Title: ARR3 – Arrestin-C, Bos taurus

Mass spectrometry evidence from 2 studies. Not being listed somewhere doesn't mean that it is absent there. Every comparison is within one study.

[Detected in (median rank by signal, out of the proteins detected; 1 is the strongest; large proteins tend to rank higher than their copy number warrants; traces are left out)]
* vitreous humor	rank 800 of 1200 (1 study)

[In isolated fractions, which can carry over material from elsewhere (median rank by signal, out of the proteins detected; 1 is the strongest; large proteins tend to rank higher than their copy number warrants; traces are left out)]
* rod outer segments, membranes	rank 320 of 2900 (1 study)
* vitreous humor, extracellular vesicles	rank 270 of 970 (1 study)